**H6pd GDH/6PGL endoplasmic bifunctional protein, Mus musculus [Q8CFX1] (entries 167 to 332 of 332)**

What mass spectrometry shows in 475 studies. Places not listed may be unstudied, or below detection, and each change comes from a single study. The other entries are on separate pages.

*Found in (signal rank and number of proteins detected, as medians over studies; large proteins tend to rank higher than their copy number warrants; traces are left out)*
* heart  no. 2600 of 4700 (15 studies, middle half 2300 to 2900)
* GT1-7 cells  no. 2300 of 3700 (1 study)
* mammary xenograft tumor (Homo sapiens with Mus musculus)  no. 3400 of 8100 (1 study)
* MutuDC cells  no. 3000 of 6400 (1 study)
* calvaria  no. 2600 of 4600 (1 study)
* lineage-negative bone marrow cells  no. 2400 of 4000 (1 study)
* LM3 cells  no. 2900 of 5800 (1 study)
* activated CD4+ T cells  no. 2700 of 4800 (1 study)
* forebrain  no. 3400 of 7600 (1 study)
* alveolar macrophages  no. 2500 of 4000 (1 study)
* lymph node T cells  no. 3300 of 7000 (1 study)
* right ventricle  no. 2800 of 4900 (3 studies, 2500 to 3400)
* BMA3.1A7 cells  no. 3000 of 5500 (1 study)
* Th17 cells  no. 3200 of 6000 (1 study)
* intestinal epithelial cells  no. 3500 of 7300 (1 study)
* small intestine epithelium  no. 2700 of 4200 (2 studies, 2300 to 3100)
* Hoxb8-derived neutrophils  no. 2600 of 3900 (1 study)
* small cell lung cancer cells  no. 3200 of 5700 (1 study)
* immortalized bone marrow-derived macrophages  no. 3000 of 5100 (3 studies, 2900 to 3100)
* left ventricle  no. 3000 of 4900 (3 studies, 2700 to 3400)
* embryonic stem cells  no. 3400 of 6300 (8 studies, middle half 2900 to 4100)
* CLU177 cells  no. 2800 of 4100 (1 study)
* paw skin  no. 3600 of 6900 (2 studies, 3300 to 4000)
* spermatogonia  no. 3700 of 7300 (1 study)
* cortical neurons  no. 3700 of 6900 (1 study)
* lung adenocarcinoma cells  no. 3300 of 5500 (1 study)
* RAW264.7 cells  no. 3400 of 5700 (2 studies, 3300 to 3600)
* brain endothelial cells  no. 3500 of 5500 (3 studies, 2100 to 4200)
* CD8+ T cells  no. 3900 of 6900 (8 studies, middle half 3400 to 4400)
* pancreatic epithelial cells  no. 3500 of 5400 (1 study)
* MH22a cells  no. 3800 of 6300 (1 study)
* round spermatids  no. 3500 of 5200 (1 study)
* CGR8 cells  no. 3900 of 6000 (1 study)
* BV-2 cells  no. 4000 of 6200 (3 studies, 2300 to 4300)
* anterior presomitic mesoderm  no. 4500 of 7500 (1 study)
* embryo head  no. 4500 of 7400 (1 study)
* ML-1 cells  no. 4400 of 7000 (1 study)
* hippocampus  no. 4500 of 6800 (1 study)
* B cells  no. 4900 of 7500 (1 study)
* somites  no. 5000 of 7500 (1 study)
* retina  no. 5100 of 7300 (1 study)
* cerebral cortex  no. 5700 of 8600 (1 study)

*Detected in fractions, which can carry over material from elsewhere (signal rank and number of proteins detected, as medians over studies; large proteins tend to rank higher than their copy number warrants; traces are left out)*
* adipocytes, extracellular vesicles  no. 50 of 1800 (1 study)
* primary hepatocytes, culture medium  no. 230 of 2900 (1 study)
* lung, extracellular vesicles  no. 250 of 2600 (1 study)
* primary myoblasts, cytoplasm  no. 310 of 3800 (1 study)
* liver, cytoplasm  no. 510 of 6600 (1 study)
* liver, mitochondria  no. 330 of 2300 (4 studies, 270 to 540)
* bone marrow, membranes  no. 650 of 8500 (1 study)
* blood serum, glycoprotein enrichment  no. 180 of 600 (1 study)
* small intestinal epithelial cells, membranes  no. 600 of 6400 (1 study)
* gastrocnemius muscle, soluble fraction  no. 490 of 4300 (1 study)
* primary hepatocytes, insoluble fraction  no. 420 of 2200 (1 study)
* embryonic fibroblasts, membranes  no. 580 of 3700 (1 study)
* gonadal white adipocytes, culture medium  no. 800 of 6900 (1 study)
* kidney, integral membranes  no. 480 of 1700 (1 study)
* brown adipose tissue, mitochondria  no. 780 of 4300 (1 study)
* liver, post-nuclear supernatant  no. 740 of 3800 (1 study)
* liver, membranes  no. 820 of 3500 (1 study)
* striatum, synaptosomes  no. 1200 of 7800 (1 study)
* hepatic stellate cells, membranes  no. 880 of 3900 (1 study)
* kidney, extracted fraction  no. 690 of 2300 (1 study)
* lung, nuclear extract  no. 1300 of 7400 (1 study)
* brown adipocytes, mitochondria  no. 860 of 3200 (1 study)
* liver, nuclear extract  no. 1400 of 6500 (1 study)
* small intestinal epithelial cells, cytosol  no. 1300 of 4900 (1 study)
* mesothelial cells, membranes  no. 1500 of 6000 (1 study)

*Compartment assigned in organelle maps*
* endoplasmic reticulum  kidney, liver, tibialis anterior muscle
* endoplasmic reticulum and golgi apparatus  E14TG2a cells

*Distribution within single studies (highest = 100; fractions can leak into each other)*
* podocytes 100, mesangial cells 100, glomerular endothelial cells 11
* liver 100, spleen 78, lung 60, kidney 53, down to heart 27
* liver 100, kidney 47, brain 16
* lung 100, kidney 41, thymus 9, spleen 4
* cultured microglia 100, microglia 28, BV-2 cells 11
* liver 100, kidney 47, brain 14
* gonadal adipose tissue 100, subcutaneous white adipose tissue 54, liver 49, kidney 28, down to brain 2
* sciatic nerve 100, dorsal root ganglion 62, paw skin 40, dorsal spinal cord 17
* fractions of 4T1 cells: motile vesicles 100, 2800 g pellet 33, blebbisomes 21, large extracellular vesicles 14, down to small extracellular vesicles 3

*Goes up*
* secreted proteins in concentrated culture supernatant of mouse 9091 pancreatic cancer cells; trametinib plus nintedanib (7 days) vs untreated: 3.2-fold (n=3)
* aorta arch of adult male Ldlr-/- mice; high-fat diet vs normal chow diet: 6.6-fold (n=5)
* aorta segments of adult male Apoe-/- mice; angiotensin II infusion vs saline: 2.1-fold (n=48)
* splenic CD23+ B cells from mice, purified and stimulated in vitro; TLR9 ligand added vs none, in wild-type B cells stimulated with anti-IgM and anti-CD40: 1.5-fold (n=4)
* splenic CD23+ B cells from mice, purified and stimulated in vitro; TLR9 ligand added vs none, in Rock1 knockout B cells stimulated with anti-IgM and anti-CD40: 1.6-fold (n=4)
* blood plasma of ApoE knockout mice; Stab1 knockout vs Stab1 wild type, both on ApoE knockout background: 1.6-fold (n=5)
* blood plasma of haptoglobin-knockout mice; 5 days after Trypanosoma brucei brucei infection vs before infection, in haptoglobin-knockout mice: 1.8-fold (n=4)
* blood serum of adult male C57BL/6JCrl mice; adenine-induced chronic kidney disease vs control diet, both vehicle-treated: 1.7-fold (n=5)
* serum of mice; H. pylori gavage (4 weeks) vs water gavage: 2.6-fold (n=6)
* sorted CD45-intermediate B220-intermediate IgM-negative pro- and pre-B cell precursors from bone marrow of mice; leukemia with heterozygous mutant IL7R vs control pro/pre-B cells: 1.5-fold (n=3)
* brain of C57BL/6J mice; 4 weeks vs 1 week of age: 1.8-fold (n=9)
* brown adipose tissue of mice; Emc3 knockout vs floxed control: 2.6-fold (n=3)
* EpCAM+ colonic epithelial cells sorted from distal colon of C57BL/6 mice; wild-type C. rodentium-attached cells (6 dpi) vs uninfected: 3-fold (n=3)
* EpCAM+ colonic epithelial cells sorted from distal colon of C57BL/6 mice; CRM12 C. rodentium-attached cells (6 dpi) vs uninfected: 2.8-fold (n=3)
* mouse embryonic fibroblasts and early iPSC colonies during reprogramming with Yamanaka factors; CYLD-deficient vs wild-type, day 3 of reprogramming: 2-fold (n=3)
* mouse CCE embryonic stem cells; Lsd1 knockout vs wild type: 1.5-fold (n=4)
* heart tissue of mice; heterozygous Chchd10 mutant knock-in vs wild type: 1.4-fold (n=4)
* hearts of mice; Rbm20-R636Q homozygous (DCM) vs wild type, both given PBS: 1.3-fold (n=4)
* neutrophils differentiated from mouse Hoxb8 cells for 4 days vs mouse Hoxb8 cell-derived progenitors, before differentiation; day 4 neutrophils vs day 0 progenitors, control cells: 1.8-fold (n=3)
* intestinal epithelial cells isolated from the colon of mice; wild-type Citrobacter rodentium infection vs uninfected: 1.6-fold (n=2)
* mini-gut organoids grown from mouse Lgr5+ intestinal stem cells in Matrigel; differentiated enterocyte-like state (Wnt inhibition with IWP-2) vs crypt-like state (Wnt stimulation with CHIR99021): 1.7-fold (n=3)
* mini-gut organoids grown in Matrigel from mouse Lgr5+ intestinal stem cells; differentiated (Wnt inhibition, IWP-2) vs crypt-like (Wnt stimulation, CHIR99021): 1.7-fold (n=3)
* kidney of adult mice; unilateral ureteral obstruction vs sham operation: 3.1-fold (n=5)
* kidney of adult male C57BL/6 mice; sepsis-associated acute kidney injury vs sepsis without kidney injury, both 24 h after LPS: 1.6-fold (n=6)
* kidney of male mice; ischemia-reperfusion injury vs sham, both on control diet: 1.7-fold (n=3)
* kidney of male mice; ischemia-reperfusion injury vs sham, both on methionine-deprived diet: 1.6-fold (n=3)
* Lin-negative leukemia stem cells sorted from spleens of leukemic mice; Slc6a6 (TauT) knockout vs wild type: 1.5-fold (n=5)
* mitochondria isolated from liver of adult C3H/HeJ mice; DEN-induced tumor vs saline-treated liver: 2.2-fold (n=8)
* mitochondria isolated from liver of adult C3H/HeJ mice; DEN-induced tumor vs nontumor tissue of DEN-treated mice: 2.5-fold (n=9)
* liver of C57BL/6N-background mice; Apc/Smad4 intestinal cancer cachexia vs wild-type littermates, females: 1.3-fold (n=2)
* liver of C57BL/6N-background mice; Apc/Smad4 intestinal cancer cachexia vs wild-type littermates, males: 1.5-fold (n=2)
* liver of BALB/c nude mice; SEKI melanoma xenograft cachexia vs tumour-free controls, females: 1.4-fold (n=2)
* cytoplasmic fraction of livers from 3-month-old C57BL/6 mice; hepatocyte-specific Atg7 knockout vs control: 2.1-fold
* cytoplasmic fraction of livers from 3-month-old C57BL/6 mice; hepatocyte Atg7 knockout with p62 S351A vs control: 2.3-fold
* cytoplasmic fraction of livers from 3-month-old C57BL/6 mice; hepatocyte Atg7 knockout with p62 T352A vs control: 1.7-fold
* liver of adult male CD2F1 mice; C26 tumour-bearing cachexia vs PBS control, both vehicle-treated: 1.6-fold (n=4)
* mouse MH22a hepatoma cells; tirapazamine-resistant subline (kept in 5 µM tirapazamine) vs parental line: 1.3-fold (n=3)
* pancreas of mice; cerulein-induced acute pancreatitis vs sham: 1.8-fold (n=6)
* small intestinal crypts of young mice; dietary restriction vs ad libitum feeding: 1.7-fold (n=4)
* murine T cells; hypoxia vs normoxia, wild type: 1.6-fold (n=4)
* testis of 11-month-old male mice; human aromatase overexpression (AROM+) vs wild type: 3.2-fold (n=3)
* testis of six-week-old male C57 mice; NHWD870 (4 mg/kg, 3 weeks) vs untreated: 1.4-fold (n=3)

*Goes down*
* conditioned medium of lethally irradiated mouse 3T3-J2 fibroblast feeder cells; low-quality vs standard-quality feeder layer, medium at 6 h: 4-fold (n=3)
* adipocyte-derived extracellular vesicles from epididymal white adipose tissue of male C57BL/6J mice, isolated by ultracentrifugation; obese vs lean mice, ultracentrifugation-isolated AdEVs: 1.6-fold (n=4)
* primary B cells from mouse lymph nodes; activated vs naive: 2.7-fold (n=3)
* B cells purified from lymph nodes of adult C57BL/6 mice; anti-IgM (40 h) vs naive: 2.8-fold (n=3)
* B cells purified from lymph nodes of adult C57BL/6 mice; anti-IgM + anti-CD40 (40 h) vs naive: 1.5-fold (n=3)
* crude mitochondrial fraction from brown adipose tissue of adult mice; cold (6 °C) for 3 days vs thermoneutrality (30 °C): quantified only in thermoneutral (n=3)
* crude mitochondrial fraction from brown adipose tissue of adult mice; cold (6 °C) for 7 days vs thermoneutrality (30 °C): quantified only in thermoneutral (n=3)
* interscapular brown adipose tissue of mice; high-fat diet vs normal chow diet: 1.8-fold (n=4)
* brown adipose tissue of mice; 12 weeks high-fat diet vs chow diet, in wild type: 1.8-fold (n=4)
* cultured mouse cells with mutant ZNG1 vs cultured mouse cells with wild-type ZNG1; ZNG1 mutant vs wild type, both with Beng50: 1.7-fold (n=4)
* mouse embryonic fibroblasts and early iPSC colonies during reprogramming with Yamanaka factors; day 3 vs day 0 of reprogramming, wild-type: 2.5-fold (n=3)
* mouse embryonic fibroblasts and early iPSC colonies during reprogramming with Yamanaka factors; day 3 vs day 0 of reprogramming, CYLD-deficient: 1.7-fold (n=3)
* mouse E14Tg2a embryonic stem cells; serum/LIF steady state vs 2iL ground state: 9.1-fold (n=3)
* mouse E14Tg2a embryonic stem cells; epiblast-like stem cells (72 h) vs 2iL ground state: 2.7-fold (n=3)
* mouse E14Tg2a embryonic stem cells; 2iL to serum/LIF for 1 day vs 2iL: 3.3-fold (n=3)
* mouse E14Tg2a embryonic stem cells; 2iL to serum/LIF for 3 days vs 2iL: 3.6-fold (n=3)
* mouse E14Tg2a embryonic stem cells; 2iL to serum/LIF for 7 days vs 2iL: 4.5-fold (n=3)
* mouse CCE embryonic stem cells; wild-type LSD1 rescue vs Lsd1 knockout: 1.5-fold (n=4)
* mouse CCE embryonic stem cells; catalytic-mutant LSD1 (A540E/K662A) rescue vs Lsd1 knockout: 1.4-fold (n=4)
* epididymal visceral white adipose tissue of mice; 8 weeks high-fat diet vs 8 weeks regular chow: 2.5-fold (n=5)
* epididymal visceral white adipose tissue of mice; 4 weeks high-fat diet then 4 weeks chow vs 8 weeks regular chow: 2.1-fold (n=5)
* liver of LAP-tTA/tetO-MYC mice; MYC-driven hepatocellular carcinoma (MYC on) vs normal liver (MYC off): 3.7-fold (n=9)
* liver of mice; liver-specific Lonp1 knockout vs wild type: 2.3-fold (n=3)
* mouse RAW264.7 macrophage cell line; IFN-γ and LPS (24 h) vs untreated: 3.1-fold (n=3, technical repeats)
* visceral white adipose tissue of adult male C57BL/6 mice; high-fat diet vs control diet: 1.7-fold (n=6)

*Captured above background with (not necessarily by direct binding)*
* anti-human alpha-1 antitrypsin immunoprecipitates from livers of male C57BL/6J mice; anti-Z-AAT immunoprecipitation in PiZ mice vs in wild-type mice: 5.1-fold (n=4)
* streptavidin pull-downs from mouse MuTuDC dendritic cells expressing TurboID-IRAP; biotin added vs no biotin, after yeast cell uptake: quantified only in with biotin (n=4)

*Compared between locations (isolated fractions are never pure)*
* extracellular vesicles from mouse 4T1 breast cancer cells; MoVes vs small EVs: 45-fold higher (n=3)
* extracellular vesicles from mouse 4T1 breast cancer cells; MoVes vs large EVs: 6.1-fold higher (n=3)
* Mus musculus; distal vs proximal colon epithelium: 1.5-fold lower (n=4)
* Mus musculus; dorsal spinal cord vs dorsal root ganglia: 3.7-fold lower (n=6)
* Mus musculus; kidney vs brain: 2.9-fold higher (n=2)
* Mus musculus; kidney vs brain: 3.2-fold higher (n=2)
* Mus musculus nuclear extract; kidney vs liver, ZT4: 2.9-fold lower (n=3)
* Mus musculus nuclear extract; kidney vs liver, ZT7: 1.9-fold lower (n=3)
* Mus musculus; liver vs kidney: 1.9-fold higher (n=4)
* Mus musculus; liver vs brain: 6.2-fold higher (n=2)
* Mus musculus liver; pericentric heterochromatin vs whole nuclei, liver: quantified only in liver nuclei (n=3)
* Mus musculus; liver vs brain: 6.9-fold higher (n=2)
* Mus musculus; lung vs kidney: 2.2-fold higher (n=3)
* Mus musculus nuclear extract; lung vs liver, ZT7: 2.2-fold higher (n=3)
* Mus musculus; mesangial cells vs endothelial cells: 9.4-fold higher (n=5)
* Mus musculus; podocytes vs endothelial cells: 9.2-fold higher (n=5)
* soleus muscle of mice, dissected into parts; tendon vs central muscle: 3.3-fold higher (n=4)
* soleus muscle of mice, dissected into parts; tendon vs muscle-tendon junction: 4.3-fold higher (n=4)
* Mus musculus; thymus vs spleen: 1.7-fold higher (n=3)